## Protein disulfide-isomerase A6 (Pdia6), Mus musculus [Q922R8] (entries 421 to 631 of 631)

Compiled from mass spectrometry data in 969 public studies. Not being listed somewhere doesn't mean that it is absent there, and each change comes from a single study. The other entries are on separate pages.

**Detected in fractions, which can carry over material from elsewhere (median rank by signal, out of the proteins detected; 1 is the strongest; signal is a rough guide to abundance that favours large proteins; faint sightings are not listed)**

  liver, mitochondria [no. 210 of 2000 (7 studies, 60 to 420)]
  liver, nuclear extract [no. 390 of 6500 (1 study)]
  kidney, nuclear extract [no. 430 of 7200 (1 study)]
  pancreas, extracellular matrix-enriched fraction [no. 190 of 1200 (1 study)]
  stem cells, chromatin [no. 360 of 4300 (1 study)]
  liver, post-nuclear supernatant [no. 340 of 3800 (1 study)]
  primary hepatocytes, insoluble fraction [no. 260 of 2200 (1 study)]
  brain, extracellular vesicles [no. 270 of 2100 (3 studies, 210 to 650)]
  kidney tubular epithelial cells, mitochondria [no. 220 of 1400 (1 study)]
  M1 myeloid leukemia cells, cell surface [no. 190 of 990 (1 study)]
  astrocytes, culture medium [no. 360 of 3400 (1 study)]
  iKras PDAC cells, OOPS organic phase [no. 320 of 2600 (1 study)]
  embryonic fibroblasts, culture medium [no. 310 of 2300 (2 studies, 300 to 320)]
  brown adipocytes, mitochondria [no. 370 of 3200 (1 study)]
  liver, membranes [no. 390 of 3500 (1 study)]
  embryonic stem cells, nucleus [no. 510 of 5400 (2 studies, 130 to 890)]
  9091 pancreatic cancer cells, culture medium [no. 360 of 2700 (1 study)]
  brain, synaptic vesicles [no. 390 of 3100 (1 study)]
  skeletal muscle, soluble fraction [no. 410 of 3100 (1 study)]
  triceps brachii muscle, soluble fraction [no. 200 of 720 (1 study)]
  3T3-J2 fibroblasts, culture medium [no. 250 of 1100 (1 study)]
  8661 pancreatic cancer cells, culture medium [no. 400 of 2600 (1 study)]
  cortical neurons, membranes [no. 350 of 1900 (1 study)]
  brown adipose tissue, mitochondria [no. 420 of 2700 (2 studies, 340 to 500)]
  induced regulatory T cells, cell surface [no. 400 of 2400 (1 study)]
  cerebral cortex, synaptosomes [no. 670 of 6400 (2 studies, 580 to 760)]
  hippocampus, synaptosomes [no. 550 of 3900 (6 studies, 260 to 1500)]
  liver, extracellular matrix [no. 470 of 2800 (1 study)]
  lung, integral membranes [no. 420 of 2200 (1 study)]
  MH-S cells, extracellular vesicles [no. 600 of 4300 (1 study)]
  retina, membranes [no. 600 of 4200 (1 study)]
  kidney, integral membranes [no. 390 of 1700 (1 study)]
  embryonic stem cells, nuclear extract [no. 530 of 3200 (2 studies, 350 to 720)]
  liver, nucleus [no. 500 of 2800 (1 study)]
  bone marrow-derived macrophages, culture medium [no. 330 of 1200 (1 study)]
  4T1 cells, extracellular vesicles [no. 320 of 1100 (1 study)]
  brain, mitochondria [no. 480 of 2400 (3 studies, 450 to 770)]
  prefrontal cortex, synaptic membranes [no. 540 of 3100 (1 study)]
  heart, mitochondria [no. 420 of 1700 (3 studies, 280 to 810)]
  pancreatic cancer cells, culture medium [no. 530 of 2800 (1 study)]
  inferior colliculus, synaptosome-enriched P2 fraction [no. 690 of 4700 (1 study)]
  C2C12 myotubes, culture medium [no. 350 of 1200 (1 study)]
  cortical neuron neurites, neurites [no. 690 of 4500 (1 study)]
  heart, membranes [no. 630 of 3800 (2 studies, 400 to 850)]
  lung, soluble fraction [no. 450 of 1900 (1 study)]
  hippocampus, synaptic membranes [no. 560 of 2900 (1 study)]
  spleen, integral membranes [no. 510 of 2200 (1 study)]
  mesothelial cells, cytosol [no. 710 of 4200 (1 study)]
  splenic dendritic cells, plasma membrane [no. 410 of 1400 (1 study)]
  urinary bladder, integral membranes [no. 480 of 1800 (1 study)]
  bone marrow neutrophils, neutrophil extracellular traps [no. 770 of 4600 (1 study)]
  striatum, synaptosomes [no. 1000 of 7800 (1 study)]
  RAW264.7 cells, phagosomes [no. 600 of 2800 (1 study)]
  brain, nucleus [no. 630 of 3100 (1 study)]
  striatum, synaptic membranes [no. 620 of 3000 (1 study)]
  brain, membranes [no. 700 of 3700 (4 studies, 170 to 950)]
  lung, insoluble fraction [no. 520 of 2000 (1 study)]
  cerebral cortex, cytosol [no. 1100 of 8200 (1 study)]
  embryonic fibroblasts, cytoplasm [no. 530 of 2000 (1 study)]
  hippocampus, cytosol [no. 1100 of 7800 (1 study)]
  cerebellum, synaptic membranes [no. 680 of 3000 (1 study)]
  tail tendon, soluble fraction [no. 650 of 2600 (1 study)]
  embryonic fibroblasts, chromatin gradient fraction 4 [no. 560 of 1900 (1 study)]
  T-cell blasts, exosomes [no. 790 of 3500 (1 study)]
  hippocampus, P2 membrane fraction [no. 750 of 2900 (1 study)]
  bone marrow, cytoplasm [no. 1200 of 7300 (1 study)]
  hippocampus, FACS-sorted mossy fiber synaptosomes [no. 720 of 2400 (1 study)]
  retina photoreceptor segments, photoreceptor segments [no. 840 of 3000 (1 study)]
  gastrocnemius muscle, soluble fraction [no. 1000 of 4300 (1 study)]
  embryonic stem cells, mitotic chromosomes [no. 880 of 3100 (1 study)]
  heart left ventricle, soluble fraction [no. 1200 of 5500 (1 study)]
  cerebral cortex, synaptoneurosomes [no. 1600 of 8600 (1 study)]
  C2C12 cells, nucleus [no. 1300 of 5800 (1 study)]
  early differentiated embryonic stem cells, chromatin [no. 1200 of 4200 (1 study)]
  brain endothelial cells, extracellular vesicles [no. 1500 of 4900 (1 study)]

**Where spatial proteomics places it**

  endoplasmic reticulum and golgi apparatus [E14TG2a cells]
  endoplasmic reticulum [cortical neurons]

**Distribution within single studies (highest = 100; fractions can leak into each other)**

  1-cell embryo 100, 2-cell embryo 92, germinal vesicle oocytes 85, metaphase II oocytes 83, down to morula 31
  podocytes 100, mesangial cells 38, glomerular endothelial cells 33
  liver 100, kidney 24, brain 17
  lung 100, kidney 42, spleen 27, thymus 18
  late 1-cell embryo 100, 4-cell embryo 98, late 2-cell embryo 89, MII oocytes 79, down to blastocyst 25
  tendon 100, muscle-tendon junction 23, skeletal muscle 16
  BV-2 cells 100, cultured microglia 66, microglia 28
  liver 100, kidney 40, brain 23
  liver 100, large intestine 52, stomach 50, lung 44, down to skeletal muscle 11
  paw skin 100, dorsal root ganglion 80, sciatic nerve 54, dorsal spinal cord 26
  fractions of neural stem cells: nucleus 100, whole 82, cytosol 40
  fractions of 4T1 cells: motile vesicles 100, blebbisomes 19, 2800 g pellet 17, large extracellular vesicles 7, down to small extracellular vesicles 1

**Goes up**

  aorta arch of adult male Ldlr-/- mice | high-fat diet vs normal chow diet | 1.7x (n=5)
  aorta segments of adult male Apoe-/- mice | angiotensin II infusion vs saline | 2.3x (n=48)
  aorta segments of adult male Ldlr-/- mice | angiotensin II infusion vs saline | 1.7x (n=48)
  aorta of Ldlr-deficient mice | high-fat diet vs regular chow diet, 3 months | 1.8x (n=4)
  aorta of Ldlr-deficient mice | high-fat diet vs regular chow diet, 6 months | 1.8x (n=4)
  primary B cells from mouse lymph nodes, activated in culture | LPS + IL-4 stimulation vs naive | 1.9x (n=3)
  primary B cells from mouse lymph nodes | activated vs naive | 2.7x (n=3)
  CD19+ B cells sorted from lymph nodes of adult C57BL/6 mice | LPS and IL-4 (24 h) vs naive | 2.2x (n=3)
  B cells purified from lymph nodes of adult C57BL/6 mice | anti-CD40 + IL-4 (40 h) vs naive | 1.8x (n=3)
  B cells purified from lymph nodes of adult C57BL/6 mice | anti-IgM (40 h) vs naive | 1.5x (n=3)
  B cells purified from lymph nodes of adult C57BL/6 mice | anti-IgM + anti-CD40 (40 h) vs naive | 1.6x (n=3)
  B cells purified from lymph nodes of adult C57BL/6 mice | anti-IgM + anti-CD40 + IL-4 (40 h) vs naive | 2.3x (n=3)
  B cells purified from lymph nodes of adult C57BL/6 mice | anti-IgM + IL-4 (40 h) vs naive | 2.3x (n=3)
  flow-sorted bone marrow neutrophils of adult mice | Candida albicans infection (5 days) vs PBS injection | 1.9x (n=3)
  brown adipose tissue of mice | Emc3 knockout vs floxed control | 2.1x (n=3)
  conditioned serum-free medium of differentiated C2C12 myotubes | AICAR (0.5 mM, 6 h) vs untreated | 1.5x (n=5)
  carotid artery and aortic vessel segments of ApoE-/- C57BL/6J mice on a high-fat diet after tandem stenosis surgery | unstable plaque vs healthy plaque-free artery | 2.6x (n=8)
  naive CD4 T cells sorted from lymph nodes of mice | 24 h anti-CD3/CD28 activation vs resting, wild type | 3.7x (n=3)
  primary CD4+ T cells from mice transduced with an empty vector | CD3/CD28 activation for 24 h vs non-stimulated, empty vector | 1.6x (n=4)
  primary CD4+ T cells from mice transduced with an empty vector | CD3/CD28 activation for 48 h vs non-stimulated, empty vector | 1.8x (n=4)
  CD8+ T cells from wild-type mice | CD3/CD28 stimulation for 48 h vs not stimulated, Foxk1 knockout | 2.3x (n=4)
  cochleae of male BALB/c mice vs cochleae of adult male BALB/c mice | neonatal vs normal-hearing adult | 2.7x (n=3)
  EpCAM+ colonic epithelial cells sorted from distal colon of C57BL/6 mice | wild-type C. rodentium-attached cells (6 dpi) vs uninfected | 1.5x (n=3)
  EpCAM+ colonic epithelial cells sorted from distal colon of C57BL/6 mice | CRM12 C. rodentium-attached cells (6 dpi) vs uninfected | 1.6x (n=3)
  corpus callosum of mice | lysolecithin lesion at 7 dpi vs no injection | 1.8x (n=4)
  corpus callosum of mice | lysolecithin lesion at 14 dpi vs no injection | 1.7x (n=5)
  heart tissue of mice | heterozygous Chchd10 mutant knock-in vs wild type | 1.4x (n=4)
  kidney of adult mice | unilateral ureteral obstruction vs sham operation | 1.6x (n=5)
  Slc33a1 knockout KPK mouse lung cancer cells | Slc33a1 knockout with empty vector vs Slc33a1 cDNA add-back | 1.5x (n=3)
  mitochondria isolated from liver of adult C3H/HeJ mice | DEN-induced tumor vs saline-treated liver | 5.5x (n=8)
  mitochondria isolated from liver of adult C3H/HeJ mice | DEN-induced tumor vs nontumor tissue of DEN-treated mice | 4.7x (n=9)
  liver of C57BL/6N-background mice | Apc/Smad4 intestinal cancer cachexia vs wild-type littermates, females | 1.4x (n=2)
  liver of C57BL/6N-background mice | Apc/Smad4 intestinal cancer cachexia vs wild-type littermates, males | 1.6x (n=2)
  liver of BALB/c nude mice | SEKI melanoma xenograft cachexia vs tumour-free controls, females | 1.5x (n=2)
  cytoplasmic fraction of livers from 3-month-old C57BL/6 mice | hepatocyte-specific Atg7 knockout vs control | 1.6x
  matrix vesicles isolated from extracellular matrix of MC3T3-E1 mouse osteoblast cultures | day 21 vs day 7 of osteogenic differentiation | 2x (n=3)
  naive CD4+ T cells purified from spleens of mice | 24 h activation with anti-CD3/CD28 vs resting, young mice | 3.6x (n=3)
  islets of Langerhans from young adult mice | beta-cell Atg7 knockout vs littermate control | 2.1x (n=3)
  phagosomes isolated from RAW264.7 mouse macrophages | IFN-γ activation vs resting | 2.8x (n=3)
  sorted blood reticulocytes of mice | Maea conditional knockout (Vav1-Cre) vs wild type | 1.3x (n=2)
  retinas of young adult C57BL/6J mice raised in the dark until P28 then in cyclic light | rd10 retinal degeneration vs wild type | 1.6x (n=6)
  right ventricle of mice | Pkp2 conditional knockout vs control | 1.6x (n=5)
  sorted male germ cells from mouse testis | zygotene vs leptotene spermatocytes | 1.8x (n=3)
  spinal cord of mice | spinal cord injury (7 days) vs sham | quantified only in DPI-7 (n=3)
  flow-sorted splenic CD4+ T cells from Plasmodium chabaudi-infected mice at day 6 of infection | activated (CD11a-positive) vs control (CD11a-negative) CD4+ T cells, in wild-type mice | 2.3x (n=3)
  flow-sorted splenic CD4+ T cells from Plasmodium chabaudi-infected mice at day 6 of infection | activated (CD11a-positive) vs control (CD11a-negative) CD4+ T cells, in P2rx7 knockout mice | 3.3x (n=3)
  synaptic membrane fraction from striatum of mice | glutamatergic neuron-specific Fbxo7 knockout vs wild type | 1.5x (n=3)
  superior mesenteric artery of 14-week-old mice | smooth muscle-specific LRP1 knockout vs wild type | 2.2x (n=4)
  laser-capture microdissected tail tendon bundles of C57BL/6 mouse embryos | embryonic day 14.5 vs embryonic day 12.5 | 2.3x (n=3)

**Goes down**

  mouse oocytes and preimplantation embryos | 8-cell embryo vs 4-cell embryo | 1.9x (n=3)
  primary B cells from mouse lymph nodes | MYCi361 vs untreated, both activated | 1.7x (n=3)
  blastocysts from C57BL/6J female x PWK/PhJ male mice, cultured in vitro from 8-cell embryos vs full-grown oocytes of C57BL/6J female mice | blastocyst vs full-grown oocyte | 3.7x (n=2)
  single pre-implantation mouse embryos | FOXO inhibitor vs none, both with L-carnitine under mTOR inhibitor for 5 days | 2x (n=5)
  membrane fraction of bone marrow cells from INR leukemic mice co-cultured with bone marrow endothelial cells | Compound 27 Elovl1 inhibitor (7 days) vs vehicle | 1.7x (n=3)
  brain of C57BL/6J mice | 4 weeks vs 1 week of age | 2.1x (n=9)
  cecum of adult female C57BL/6J mice | germ-free vs conventional microbiota | 1.8x (n=7)
  mouse embryonic fibroblasts and early iPSC colonies during reprogramming with Yamanaka factors | day 3 vs day 0 of reprogramming, wild-type | 1.9x (n=3)
  mouse embryonic fibroblasts and early iPSC colonies during reprogramming with Yamanaka factors | day 3 vs day 0 of reprogramming, CYLD-deficient | 1.8x (n=3)
  kidney of C57BL/6J mice | 4 weeks vs 1 week of age | 1.8x (n=10)
  mouse kidney medullary (KM) cells | ethanol vs untreated, in Bbs4 knockout cells | 1.6x (n=3)
  whole lenses of postnatal day 30 C57BL/6J mice vs whole lenses of postnatal day 1 C57BL/6J mice | postnatal day 30 vs postnatal day 1, wild type | 2.1x (n=3)
  ultrapure mitochondria isolated from liver of adult male C57BL/6N mice on a chow diet | IMT vs vehicle, both on a chow diet | 1.5x (n=3)
  liver of mice | liver-specific Lonp1 knockout vs wild type | 2x (n=3)
  liver of mice | long-acting glucagon analogue vs vehicle, wild type on high-fat diet | 1.6x (n=4)
  quiescent primary lung fibroblasts from mice, grown to confluence in culture | 450 mOsm/l medium vs 350 mOsm/l control, both at 37 °C | 1.3x (n=2)
  quiescent primary lung fibroblasts from mice, grown to confluence in culture | 32 °C vs 37 °C, both in 350 mOsm/l medium | 1.9x (n=2)
  SILAC heavy-labelled mouse MIN6 insulinoma cells | lean-mouse adipocyte EVs (ultracentrifugation) vs vehicle | 1.7x (n=4)
  oocyte-like cells (mini-oocytes) induced in culture from mouse embryonic stem cells vs fully grown oocytes collected from ovaries of mice | 4F mini-oocytes (day 21) vs in vivo fully grown oocytes | 1.9x (n=3)
  oocyte-like cells (mini-oocytes) induced in culture from mouse embryonic stem cells vs fully grown oocytes collected from ovaries of mice | 8F mini-oocytes (day 21) vs in vivo fully grown oocytes | 1.7x (n=3)
  mouse NIH-3T3 fibroblasts | valinomycin vs vehicle | 1.5x (n=3)
  serum-free conditioned medium of mouse RAW264.7 macrophage cells | DMXAA (4 h) vs DMSO | 1.7x (n=3)
  microvesicles isolated from culture medium of mouse RAW 264.7 macrophages | Mycobacterium abscessus infection vs uninfected | 1.8x (n=3)
  testis of six-week-old male C57 mice | NHWD870 (4 mg/kg, 3 weeks) vs untreated | 1.4x (n=3)

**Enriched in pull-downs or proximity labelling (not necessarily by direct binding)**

  affinity pull-downs from cultured mouse cells | TUBA4A pull-down vs GFP alone | 3.5x (n=8)
  anti-FLAG pull-downs from mouse embryonic fibroblasts | HDAC1-FLAG pull-down vs control pull-down | 2.4x (n=4)
  streptavidin pull-downs of protease-protected autophagosome content from APEX2-LC3B-expressing mouse embryonic fibroblasts | with biotin-phenol vs without biotin-phenol, wild-type TBK1 | 3.5x (n=4, technical repeats)
  TurboID streptavidin pull-downs from mouse embryonic fibroblast cells | TurboID pull-down vs general negative control | 2.6x (n=5)
  anti-human alpha-1 antitrypsin immunoprecipitates from livers of male C57BL/6J mice | anti-Z-AAT immunoprecipitation in PiZ mice vs in wild-type mice | 21x (n=4)
  streptavidin pull-downs from mouse MuTuDC dendritic cells expressing TurboID-IRAP | biotin added vs no biotin, after yeast cell uptake | 6x (n=4)
  sciatic nerve axoplasm of mice, pulled down with biotinylated RNA | B2 SINE 3' fragment RNA pull-down vs biotin-only pull-down | 2.3x (n=3)

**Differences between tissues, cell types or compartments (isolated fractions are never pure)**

  Mus musculus 4T1 cells | big EVs vs small EVs | 5.4x higher (n=3)
  extracellular vesicles from mouse 4T1 breast cancer cells | MoVes vs small EVs | 100x higher (n=3)
  extracellular vesicles from mouse 4T1 breast cancer cells | MoVes vs large EVs | 12x higher (n=3)
  Mus musculus | abscess interface vs cortex, 10 days post infection | 20x higher (n=2)
  Mus musculus brain | pericentric heterochromatin vs whole nuclei, brain | 36x lower (n=3)
  Mus musculus | isolated brain endothelial cells vs full brain tissue | 3.3x higher (n=4)
  Mus musculus | secretory progenitors and deep crypt secretory cells vs stem cells | 1.9x higher (n=3)
  Mus musculus | tuft cells vs secretory progenitors and deep crypt secretory cells | 2.5x lower (n=3)
  Mus musculus | cTECs vs mTECs | 1.5x lower (n=3)
  Mus musculus | distal vs proximal colon epithelium | 1.9x lower (n=4)
  Mus musculus | dorsal spinal cord vs dorsal root ganglia | 3x lower (n=6)
  laser-capture microdissected regions of mouse small intestine | crypt region (Paneth cell-enriched) vs smooth muscle | 1.9x higher (n=3)
  Mus musculus | kidney vs brain | 1.4x higher (n=2)
  Mus musculus | kidney vs brain | 1.7x higher (n=2)
  Mus musculus nuclear extract | kidney vs liver, ZT10 | 2x lower (n=3)
  Mus musculus | abscess vs cortex, 4 days post infection | 3.5x higher (n=3)
  Mus musculus | abscess vs cortex, 10 days post infection | 13x higher (n=2)
  heart tissue of mice | left atrium vs left ventricle | 1.7x higher (n=3)
  Mus musculus | Lgr5-high cells vs Lgr5-low cells | 1.6x lower (n=12)
  Mus musculus | liver vs kidney | 1.8x higher (n=4)
  Mus musculus | liver vs brain | 5.9x higher (n=2)
  Mus musculus | liver vs brain | 4.2x higher (n=2)
  Mus musculus | lung vs kidney | 2x higher (n=3)
  Mus musculus membranes | lung vs liver | 1.7x lower (n=3)
  Mus musculus nuclear extract | lung vs liver, ZT7 | 1.7x higher (n=3)
  mouse neural stem cells | nucleus vs cytosol | 2.3x higher (n=4)
  Mus musculus | pDC vs cDC2 | 1.6x higher (n=4)
  Mus musculus | podocytes vs endothelial cells | 2.5x higher (n=5)
  Mus musculus T-cell blasts | TIS vs parental cell lysate | 4.3x lower (n=3)
  Mus musculus T-cell blasts | exosomes vs parental cell lysate | 2x lower (n=3)
  soleus muscle of mice, dissected into parts | tendon vs central muscle | 4.5x higher (n=4)
  Mus musculus | thymus vs spleen | 1.7x lower (n=3)

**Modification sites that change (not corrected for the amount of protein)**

  S129 phosphorylation (Q922R8): mouse 3T3-L1 adipocytes differentiated in culture | dexamethasone vs untreated, both insulin-stimulated | 2x higher (n=4)
  S129 phosphorylation (Q922R8): mouse 3T3-L1 adipocytes differentiated in culture | dexamethasone vs untreated, both unstimulated | 2.3x higher (n=4)
  S248 phosphorylation (Q922R8): quiescent primary lung fibroblasts from mice, grown to confluence in culture | 32 °C vs 37 °C, both in 350 mOsm/l medium | 1.7x lower (n=2)
  S428 phosphorylation (Q922R8): mouse 3T3-L1 adipocytes differentiated in culture | chronic insulin vs untreated, both insulin-stimulated | 1.6x higher (n=4)
  S428 phosphorylation (Q922R8): mouse Ba/F3 pro-B cells expressing JAK2 | JAK2 V617F vs wild-type JAK2, both untreated | 1.9x lower (n=4)
  S428 phosphorylation (Q922R8): mouse Ba/F3 pro-B cells expressing JAK2 V617F | Ybx1 shRNA knockdown vs non-targeting shRNA | 1.6x lower (n=4)
  S428 phosphorylation (Q922R8): quiescent primary lung fibroblasts from mice, grown to confluence in culture | 450 mOsm/l medium vs 350 mOsm/l control, both at 37 °C | 2.5x lower (n=2)
  S428 phosphorylation (Q922R8): quiescent primary lung fibroblasts from mice, grown to confluence in culture | 32 °C vs 37 °C, both in 350 mOsm/l medium | 1.9x lower (n=2)